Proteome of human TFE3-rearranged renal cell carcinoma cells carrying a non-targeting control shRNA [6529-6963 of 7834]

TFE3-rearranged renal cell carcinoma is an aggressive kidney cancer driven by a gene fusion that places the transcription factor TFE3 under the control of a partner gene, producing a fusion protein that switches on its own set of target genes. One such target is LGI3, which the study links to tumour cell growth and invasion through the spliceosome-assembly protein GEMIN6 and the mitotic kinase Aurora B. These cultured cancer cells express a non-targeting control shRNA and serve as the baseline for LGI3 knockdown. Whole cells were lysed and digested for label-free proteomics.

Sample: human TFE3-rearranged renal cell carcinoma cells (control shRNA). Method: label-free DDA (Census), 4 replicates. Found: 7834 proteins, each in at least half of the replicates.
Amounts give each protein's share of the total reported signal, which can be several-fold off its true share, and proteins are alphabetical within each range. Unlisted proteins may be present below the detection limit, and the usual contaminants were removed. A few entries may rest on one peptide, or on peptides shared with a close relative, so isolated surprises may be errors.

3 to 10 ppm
- ABCA3 – Phospholipid-transporting ATPase ABCA3
- ABHD17A – Alpha/beta hydrolase domain-containing protein 17A
- ABHD17B – Alpha/beta hydrolase domain-containing protein 17B
- ABHD2 – Monoacylglycerol lipase ABHD2
- ABI2 – Abl interactor 2
- ACP6 – Lysophosphatidic acid phosphatase type 6
- ACTR5 – Actin-related protein 5
- ACYP2 – Acylphosphatase-2
- ADAM12 – Disintegrin and metalloproteinase domain-containing protein 12
- ADD2 – Beta-adducin
- AGFG2 – Arf-GAP domain and FG repeat-containing protein 2
- ALKBH3 – Alpha-ketoglutarate-dependent dioxygenase alkB homolog 3
- AMIGO2 – Amphoterin-induced protein 2
- ANKRD52 – Serine/threonine-protein phosphatase 6 regulatory ankyrin repeat subunit C
- ANTKMT – Adenine nucleotide translocase lysine N-methyltransferase
- ARAP3 – Arf-GAP with Rho-GAP domain, ANK repeat and PH domain-containing protein 3
- ARHGAP11A – Rho GTPase-activating protein 11A
- ARK2N – Protein ARK2N
- ARMT1 – Damage-control phosphatase ARMT1
- ARSK – Arylsulfatase K
- ASDURF – ASNSD1 upstream open reading frame protein
- ASPHD1 – Aspartate beta-hydroxylase domain-containing protein 1
- ATF7 – Cyclic AMP-dependent transcription factor ATF-7
- ATG4B – Cysteine protease ATG4B
- ATP10A – Phospholipid-transporting ATPase VA
- ATP5MJ – ATP synthase F(0) complex subunit j, mitochondrial
- ATP6V0C – V-type proton ATPase 16 kDa proteolipid subunit c
- ATXN7L3 – Ataxin-7-like protein 3
- AUH – Methylglutaconyl-CoA hydratase, mitochondrial
- BAK1 – Bcl-2 homologous antagonist/killer
- BARGIN – Bargin
- BET1 – BET1 homolog
- BIN3 – Bridging integrator 3
- BLMH – Bleomycin hydrolase
- BMI1 – Polycomb complex protein BMI-1
- BRAT1 – Integrator complex assembly factor BRAT1
- BRMS1L – Breast cancer metastasis-suppressor 1-like protein
- BST1 – ADP-ribosyl cyclase/cyclic ADP-ribose hydrolase 2
- C15orf40 – UPF0235 protein C15orf40
- C16orf86 – Uncharacterized protein C16orf86
- C19orf12 – Protein C19orf12
- C1R – Complement C1r subcomponent
- C3orf33 – Protein C3orf33
- C3orf38 – Uncharacterized protein C3orf38
- C6orf89 – Bombesin receptor-activated protein C6orf89
- CAPZA3 – F-actin-capping protein subunit alpha-3
- CARD19 – Caspase recruitment domain-containing protein 19
- CARD6 – Caspase recruitment domain-containing protein 6
- CASP7 – Caspase-7
- CATSPER2 – Cation channel sperm-associated protein 2
- CCBE1 – Collagen and calcium-binding EGF domain-containing protein 1
- CCDC71 – Coiled-coil domain-containing protein 71
- CCDC82 – Coiled-coil domain-containing protein 82
- CCDC85C – Coiled-coil domain-containing protein 85C
- CCN3 – CCN family member 3
- CCS – Copper chaperone for superoxide dismutase
- CDC20 – Cell division cycle protein 20 homolog
- CDC6 – Cell division control protein 6 homolog
- CDK10 – Cyclin-dependent kinase 10
- CDK2AP2 – Cyclin-dependent kinase 2-associated protein 2
- CDK5 – Cyclin-dependent kinase 5
- CDK6 – Cyclin-dependent kinase 6
- CDKN2AIPNL – CDKN2AIP N-terminal-like protein
- CENPL – Centromere protein L
- CENPQ – Centromere protein Q
- CEP120 – Centrosomal protein of 120 kDa
- CEP43 – Centrosomal protein 43
- CETN3 – Centrin-3
- CHMP3 – Charged multivesicular body protein 3
- CHSY1 – Chondroitin sulfate synthase 1
- CHSY3 – Chondroitin sulfate synthase 3
- CISD3 – CDGSH iron-sulfur domain-containing protein 3, mitochondrial
- CLCN2 – Chloride channel protein 2
- CLCN6 – H(+)/Cl(-) exchange transporter 6
- CLDN4 – Claudin-4
- CLDN6 – Claudin-6
- CLMP – CXADR-like membrane protein
- COL15A1 – Collagen alpha-1(XV) chain
- COL4A6 – Collagen alpha-6(IV) chain
- COMMD2 – COMM domain-containing protein 2
- COMMD7 – COMM domain-containing protein 7
- COQ10B – Coenzyme Q-binding protein COQ10 homolog B, mitochondrial
- COQ3 – Ubiquinone biosynthesis O-methyltransferase, mitochondrial
- COQ5 – 2-methoxy-6-polyprenyl-1,4-benzoquinol methylase, mitochondrial
- COQ7 – NADPH-dependent 3-demethoxyubiquinone 3-hydroxylase, mitochondrial
- COX19 – Cytochrome c oxidase assembly protein COX19
- CTSH – Pro-cathepsin H
- CTSV – Cathepsin L2
- CXorf38 – Uncharacterized protein CXorf38
- CXXC5 – CXXC-type zinc finger protein 5
- CYP4V2 – Cytochrome P450 4V2
- DAB2IP – Disabled homolog 2-interacting protein
- DBI – Acyl-CoA-binding protein
- DCAKD – Dephospho-CoA kinase domain-containing protein
- DCTD – Deoxycytidylate deaminase
- DDX59 – Probable ATP-dependent RNA helicase DDX59
- DEPDC1 – DEP domain-containing protein 1A
- DERA – Deoxyribose-phosphate aldolase
- DERL2 – Derlin-2
- DHPS – Deoxyhypusine synthase
- DHRSX – Polyprenol dehydrogenase
- DIPK2A – Divergent protein kinase domain 2A
- DIRAS2 – GTP-binding protein Di-Ras2
- DNAAF2 – Protein kintoun
- DOK1 – Docking protein 1
- DPY19L1 – Protein C-mannosyl-transferase DPY19L1
- DPYSL4 – Dihydropyrimidinase-related protein 4
- DYNC2LI1 – Cytoplasmic dynein 2 light intermediate chain 1
- DYNLT1 – Dynein light chain Tctex-type 1
- EGR1 – Early growth response protein 1
- EIF4E2 – Eukaryotic translation initiation factor 4E type 2
- ELK1 – ETS domain-containing protein Elk-1
- ELL2 – RNA polymerase II elongation factor ELL2
- EMC6 – ER membrane protein complex subunit 6
- EML1 – Echinoderm microtubule-associated protein-like 1
- ENDOG – Endonuclease G, mitochondrial
- ERCC6 – Chimeric ERCC6-PGBD3 protein
- ERI3 – ERI1 exoribonuclease 3
- F2RL1 – Proteinase-activated receptor 2
- FABP7 – Fatty acid-binding protein, brain
- FAM111B – Serine protease FAM111B
- FAM185A – Protein FAM185A
- FARS2 – Phenylalanine--tRNA ligase, mitochondrial
- FBXL4 – F-box/LRR-repeat protein 4
- FBXW9 – F-box/WD repeat-containing protein 9
- FEM1B – Protein fem-1 homolog B
- FERMT1 – Fermitin family homolog 1
- FGR – Tyrosine-protein kinase Fgr
- FHL3 – Four and a half LIM domains protein 3
- FLYWCH2 – FLYWCH family member 2
- FN3KRP – Ketosamine-3-kinase
- FOXP1 – Forkhead box protein P1
- GAB2 – GRB2-associated-binding protein 2
- GABPB1 – GA-binding protein subunit beta-1
- GALC – Galactocerebrosidase
- GCLM – Glutamate--cysteine ligase regulatory subunit
- GDE1 – Glycerophosphodiester phosphodiesterase 1
- GJA1 – Gap junction alpha-1 protein
- GKAP1 – G kinase-anchoring protein 1
- GLRX5 – Glutaredoxin-related protein 5, mitochondrial
- GMCL1 – Germ cell-less protein-like 1
- GNG10 – Guanine nucleotide-binding protein G(I)/G(S)/G(O) subunit gamma-10
- GNG4 – Guanine nucleotide-binding protein G(I)/G(S)/G(O) subunit gamma-4
- GPAM – Glycerol-3-phosphate acyltransferase 1, mitochondrial
- GSTM1 – Glutathione S-transferase Mu 1
- GSTM5 – Glutathione S-transferase Mu 5
- GTF2H4 – General transcription factor IIH subunit 4
- GUCD1 – Protein GUCD1
- HABP2 – Factor VII-activating protease
- HAX1 – HCLS1-associated protein X-1
- HDDC2 – 5'-deoxynucleotidase HDDC2
- HFE – Hereditary hemochromatosis protein
- HGSNAT – Heparan-alpha-glucosaminide N-acetyltransferase
- HIRIP3 – HIRA-interacting protein 3
- HOXA7 – Homeobox protein Hox-A7
- HOXC4 – Homeobox protein Hox-C4
- HOXC6 – Homeobox protein Hox-C6
- HRH1 – Histamine H1 receptor
- HYCC1 – Hyccin
- IER3IP1 – Immediate early response 3-interacting protein 1
- IFIT1B – Protein IFIT1 homolog B
- IFT20 – Intraflagellar transport protein 20 homolog
- IFT70A – Intraflagellar transport protein 70A
- IL1RAPL1 – Interleukin-1 receptor accessory protein-like 1
- IMP3 – U3 small nucleolar ribonucleoprotein protein IMP3
- ING2 – Inhibitor of growth protein 2
- ING3 – Inhibitor of growth protein 3
- INHBE – Inhibin beta E chain
- IP6K1 – Inositol hexakisphosphate kinase 1
- IRF6 – Interferon regulatory factor 6
- IRF9 – Interferon regulatory factor 9
- ISCA1 – Iron-sulfur cluster assembly 1 homolog, mitochondrial
- ISG15 – Ubiquitin-like protein ISG15
- JAM3 – Junctional adhesion molecule C
- JUNB – Transcription factor JunB
- KATNA1 – Katanin p60 ATPase-containing subunit A1
- KATNBL1 – KATNB1-like protein 1
- KBTBD4 – Kelch repeat and BTB domain-containing protein 4
- KCMF1 – E3 ubiquitin-protein ligase KCMF1
- KCTD18 – BTB/POZ domain-containing protein KCTD18
- KCTD9 – BTB/POZ domain-containing protein KCTD9
- KEAP1 – Kelch-like ECH-associated protein 1
- KIAA1191 – Putative monooxygenase p33MONOX
- KIAA1614 – Uncharacterized protein KIAA1614
- KIF7 – Kinesin-like protein KIF7
- KLC3 – Kinesin light chain 3
- KLHL20 – Kelch-like protein 20
- KNSTRN – Small kinetochore-associated protein
- KRIT1 – Krev interaction trapped protein 1
- KYAT1 – Kynurenine--oxoglutarate transaminase 1
- L3HYPDH – Trans-3-hydroxy-L-proline dehydratase
- LAPTM4A – Lysosomal-associated transmembrane protein 4A
- LDAF1 – Lipid droplet assembly factor 1
- LEPROTL1 – Leptin receptor overlapping transcript-like 1
- LIMD1 – LIM domain-containing protein 1
- LRP10 – Low-density lipoprotein receptor-related protein 10
- LSM14A – Protein LSM14 homolog A
- LSM3 – U6 snRNA-associated Sm-like protein LSm3
- MAFK – Transcription factor MafK
- MAMDC2 – MAM domain-containing protein 2
- MAN2B1 – Lysosomal alpha-mannosidase
- MAPK14 – Mitogen-activated protein kinase 14
- MAPK7 – Mitogen-activated protein kinase 7
- MBD4 – Methyl-CpG-binding domain protein 4
- MCFD2 – Multiple coagulation factor deficiency protein 2
- MCM10 – Protein MCM10 homolog
- MCTP2 – Multiple C2 and transmembrane domain-containing protein 2
- MEAK7 – MTOR-associated protein MEAK7
- MED18 – Mediator of RNA polymerase II transcription subunit 18
- MED20 – Mediator of RNA polymerase II transcription subunit 20
- MED21 – Mediator of RNA polymerase II transcription subunit 21
- MED22 – Mediator of RNA polymerase II transcription subunit 22
- MED25 – Mediator of RNA polymerase II transcription subunit 25
- METTL2B – tRNA N(3)-cytidine methyltransferase METTL2B
- MFSD11 – UNC93-like protein MFSD11
- MFSD14B – Hippocampus abundant transcript-like protein 1
- MFSD9 – Major facilitator superfamily domain-containing protein 9
- MICA – MHC class I polypeptide-related sequence A
- MICB – MHC class I polypeptide-related sequence B
- MIS12 – Protein MIS12 homolog
- MKRN4P – Putative E3 ubiquitin-protein ligase makorin-4
- MLPH – Melanophilin
- MNS1 – Meiosis-specific nuclear structural protein 1
- MOSPD1 – Motile sperm domain-containing protein 1
- MPHOSPH9 – M-phase phosphoprotein 9
- MPI – Mannose-6-phosphate isomerase
- MPP2 – MAGUK p55 subfamily member 2
- MRPL27 – Large ribosomal subunit protein bL27m
- MRPL42 – Large ribosomal subunit protein mL42
- MRPL55 – Large ribosomal subunit protein mL55
- MRPS25 – Small ribosomal subunit protein mS25
- MRPS33 – Small ribosomal subunit protein mS33
- MSI2 – RNA-binding protein Musashi homolog 2
- MSRB2 – Methionine-R-sulfoxide reductase B2, mitochondrial
- MTFR1L – Mitochondrial fission regulator 1-like
- MTFR2 – Mitochondrial fission regulator 2
- MTHFR – Methylenetetrahydrofolate reductase (NADPH)
- MTMR11 – Myotubularin-related protein 11
- MTRR – Methionine synthase reductase
- MX2 – Interferon-induced GTP-binding protein Mx2
- MYBL2 – Myb-related protein B
- MYL1 – Myosin light chain 1/3, skeletal muscle isoform
- MZT1 – Mitotic-spindle organizing protein 1
- MZT2A – Mitotic-spindle organizing protein 2A
- NAA30 – N-alpha-acetyltransferase 30
- NCK2 – Cytoplasmic protein NCK2
- NCOA7 – Nuclear receptor coactivator 7
- NCR3LG1 – Natural cytotoxicity triggering receptor 3 ligand 1
- NDUFC1 – NADH dehydrogenase [ubiquinone] 1 subunit C1, mitochondrial
- NEDD8 – Ubiquitin-like protein NEDD8
- NFATC2IP – NFATC2-interacting protein
- NFATC3 – Nuclear factor of activated T-cells, cytoplasmic 3
- NFIA – Nuclear factor 1 A-type
- NFIB – Nuclear factor 1 B-type
- NFKBIE – NF-kappa-B inhibitor epsilon
- NFYB – Nuclear transcription factor Y subunit beta
- NME3 – Nucleoside diphosphate kinase 3
- NPM2 – Nucleoplasmin-2
- NR2C1 – Nuclear receptor subfamily 2 group C member 1
- NRN1 – Neuritin
- NUBP1 – Cytosolic Fe-S cluster assembly factor NUBP1
- NXT1 – NTF2-related export protein 1
- OSTC – Oligosaccharyltransferase complex subunit OSTC
- OTOGL – Otogelin-like protein
- OXCT2 – Succinyl-CoA:3-ketoacid coenzyme A transferase 2, mitochondrial
- PAFAH2 – Platelet-activating factor acetylhydrolase 2, cytoplasmic
- PAK6 – Serine/threonine-protein kinase PAK 6
- PAPSS1 – Bifunctional 3'-phosphoadenosine 5'-phosphosulfate synthase 1
- PARD6B – Partitioning defective 6 homolog beta
- PCDHGA5 – Protocadherin gamma-A5
- PCSK9 – Proprotein convertase subtilisin/kexin type 9
- PDCD7 – Programmed cell death protein 7
- PDLIM4 – PDZ and LIM domain protein 4
- PDPK2P – Putative 3-phosphoinositide-dependent protein kinase 2
- PDXP – Chronophin
- PEDS1 – Plasmanylethanolamine desaturase 1
- PET100 – Protein PET100 homolog, mitochondrial
- PEX5 – Peroxisomal targeting signal 1 receptor
- PGP – Glycerol-3-phosphate phosphatase
- PI4KB – Phosphatidylinositol 4-kinase beta
- PIGA – Phosphatidylinositol N-acetylglucosaminyltransferase subunit A
- PIGB – GPI alpha-1,2-mannosyltransferase 3
- PIGU – GPI-anchor transamidase component PIGU
- PIH1D1 – PIH1 domain-containing protein 1
- PIK3R3 – Phosphatidylinositol 3-kinase regulatory subunit gamma
- PKIB – cAMP-dependent protein kinase inhibitor beta
- PKNOX1 – Homeobox protein PKNOX1
- PLEK – Pleckstrin
- PLPP3 – Phospholipid phosphatase 3
- PMF1 – Polyamine-modulated factor 1
- PMM1 – Phosphomannomutase 1
- PMS2 – Mismatch repair endonuclease PMS2
- PMS2P11 – Putative postmeiotic segregation increased 2-like protein 11
- POLG2 – DNA polymerase subunit gamma-2
- POLR2I – DNA-directed RNA polymerase II subunit RPB9
- POLR3D – DNA-directed RNA polymerase III subunit RPC4
- POP4 – Ribonuclease P protein subunit p29
- PPDPF – Pancreatic progenitor cell differentiation and proliferation factor
- PPM1E – Protein phosphatase 1E
- PPP1R2B – Protein phosphatase inhibitor 2 family member B
- PRICKLE2 – Prickle-like protein 2
- PRKAB2 – 5'-AMP-activated protein kinase subunit beta-2
- PRR12 – Proline-rich protein 12
- PSMB9 – Proteasome subunit beta type-9
- PTCD2 – Pentatricopeptide repeat-containing protein 2, mitochondrial
- PTGR2 – Prostaglandin reductase 2
- PYCR3 – Pyrroline-5-carboxylate reductase 3
- QTRT2 – Queuine tRNA-ribosyltransferase accessory subunit 2
- RAB5IF – GEL complex subunit OPTI
- RAD51 – DNA repair protein RAD51 homolog 1
- RBM41 – RNA-binding protein 41
- RBM47 – RNA-binding protein 47
- RBMXL3 – RNA-binding motif protein, X-linked-like-3
- REEP6 – Receptor expression-enhancing protein 6
- RIPK2 – Receptor-interacting serine/threonine-protein kinase 2
- RNASEH2C – Ribonuclease H2 subunit C
- RND3 – Rho-related GTP-binding protein RhoE
- RNF7 – RING-box protein 2
- RNLS – Renalase
- RTTN – Rotatin
- RUNX1 – Runt-related transcription factor 1
- SCRN2 – Secernin-2
- SDF2 – Stromal cell-derived factor 2
- SDHAF4 – Succinate dehydrogenase assembly factor 4, mitochondrial
- SELENBP1 – Methanethiol oxidase
- SEMA4D – Semaphorin-4D
- SEPTIN4 – Septin-4
- SERINC3 – Serine incorporator 3
- SETDB2 – Histone-lysine N-methyltransferase SETDB2
- SFXN2 – Sideroflexin-2
- SHPK – Sedoheptulokinase
- SHQ1 – Protein SHQ1 homolog
- SKI – Ski oncogene
- SLC25A16 – Solute carrier family 25 member 16
- SLC25A36 – Solute carrier family 25 member 36
- SLC25A43 – Solute carrier family 25 member 43
- SLC27A3 – Long-chain fatty acid transport protein 3
- SLC29A2 – Equilibrative nucleoside transporter 2
- SLC2A14 – Solute carrier family 2, facilitated glucose transporter member 14
- SLC35B3 – Adenosine 3'-phospho 5'-phosphosulfate transporter 2
- SLC35F5 – Solute carrier family 35 member F5
- SLC35G2 – Solute carrier family 35 member G2
- SLC39A6 – Zinc transporter ZIP6
- SLC4A10 – Sodium-driven chloride bicarbonate exchanger
- SLC6A8 – Sodium- and chloride-dependent creatine transporter 1
- SLC9A6 – Sodium/hydrogen exchanger 6
- SMPD1 – Sphingomyelin phosphodiesterase
- SNCB – Beta-synuclein
- SNRNP35 – U11/U12 small nuclear ribonucleoprotein 35 kDa protein
- SORBS2 – Sorbin and SH3 domain-containing protein 2
- SORCS2 – VPS10 domain-containing receptor SorCS2
- SOX7 – Transcription factor SOX-7
- SP2 – Transcription factor Sp2
- SPC24 – Kinetochore protein Spc24
- SPIN3 – Spindlin-3
- SPNS1 – Protein spinster homolog 1
- SPRING1 – SREBP regulating gene protein
- SPTBN4 – Spectrin beta chain, non-erythrocytic 4
- SS18L1 – Calcium-responsive transactivator
- ST7L – Suppressor of tumorigenicity 7 protein-like
- STARD13 – StAR-related lipid transfer protein 13
- STRADA – STE20-related kinase adapter protein alpha
- STX8 – Syntaxin-8
- TAF1C – TATA box-binding protein-associated factor RNA polymerase I subunit C
- TAF5 – Transcription initiation factor TFIID subunit 5
- TATDN2 – 3'-5' RNA nuclease TATDN2
- TBC1D31 – TBC1 domain family member 31
- TFAP4 – Transcription factor AP-4
- TFB1M – Dimethyladenosine transferase 1, mitochondrial
- TFPI – Tissue factor pathway inhibitor
- TGIF1 – Homeobox protein TGIF1
- TGIF2 – Homeobox protein TGIF2
- THBS3 – Thrombospondin-3
- THBS4 – Thrombospondin-4
- THUMPD1 – THUMP domain-containing protein 1
- TKFC – Triokinase/FMN cyclase
- TLE2 – Transducin-like enhancer protein 2
- TM2D1 – TM2 domain-containing protein 1
- TM7SF3 – Transmembrane 7 superfamily member 3
- TMA16 – Translation machinery-associated protein 16
- TMEM104 – Transmembrane protein 104
- TMEM164 – Transmembrane protein 164
- TMEM179B – Transmembrane protein 179B
- TMEM222 – Transmembrane protein 222
- TMEM231 – Transmembrane protein 231
- TMEM69 – Transmembrane protein 69
- TOX2 – TOX high mobility group box family member 2
- TPRG1L – Tumor protein p63-regulated gene 1-like protein
- TPRKB – EKC/KEOPS complex subunit TPRKB
- TPT1P8 – Putative translationally-controlled tumor protein-like protein TPT1P8
- TRAPPC13 – Trafficking protein particle complex subunit 13
- TRIM21 – E3 ubiquitin-protein ligase TRIM21
- TRIM73 – Tripartite motif-containing protein 73
- TSPAN13 – Tetraspanin-13
- TSPAN2 – Tetraspanin-2
- TSPAN4 – Tetraspanin-4
- TSPYL4 – Testis-specific Y-encoded-like protein 4
- TTC38 – Tetratricopeptide repeat protein 38
- TTC7A – Tetratricopeptide repeat protein 7A
- TXNDC9 – Thioredoxin domain-containing protein 9
- TYMS – Thymidylate synthase
- UBE2F – NEDD8-conjugating enzyme UBE2F
- UBE2R2 – Ubiquitin-conjugating enzyme E2 R2
- UBE2T – Ubiquitin-conjugating enzyme E2 T
- UBN1 – Ubinuclein-1
- UBP1 – Upstream-binding protein 1
- UBTD2 – Ubiquitin domain-containing protein 2
- UFC1 – Ubiquitin-fold modifier-conjugating enzyme 1
- UFSP2 – Ufm1-specific protease 2
- ULK3 – Serine/threonine-protein kinase ULK3
- USP12 – Ubiquitin carboxyl-terminal hydrolase 12
- USP31 – Ubiquitin carboxyl-terminal hydrolase 31
- USP40 – Ubiquitin carboxyl-terminal hydrolase 40
- VIPAS39 – Spermatogenesis-defective protein 39 homolog
- VPS25 – Vacuolar protein-sorting-associated protein 25
- VPS26B – Vacuolar protein sorting-associated protein 26B
- VPS33A – Vacuolar protein sorting-associated protein 33A
- VPS36 – Vacuolar protein-sorting-associated protein 36
- VPS72 – Vacuolar protein sorting-associated protein 72 homolog
- WASF1 – Actin-binding protein WASF1
- WDR83 – WD repeat domain-containing protein 83
- WNT5A – Protein Wnt-5a
- WRAP53 – Telomerase Cajal body protein 1
- WRAP73 – WD repeat-containing protein WRAP73
- ZC3H12A – Endoribonuclease ZC3H12A
- ZCCHC3 – Zinc finger CCHC domain-containing protein 3
- ZFP36L1 – mRNA decay activator protein ZFP36L1
- ZFTRAF1 – Zinc finger TRAF-type-containing protein 1
- ZKSCAN8 – Zinc finger protein with KRAB and SCAN domains 8
- ZNF22 – Zinc finger protein 22
- ZNF496 – Zinc finger protein 496
- ZNF648 – Zinc finger protein 648
- ZNF768 – Zinc finger protein 768
- ZNF845 – Zinc finger protein 845
- ZYG11B – Protein zyg-11 homolog B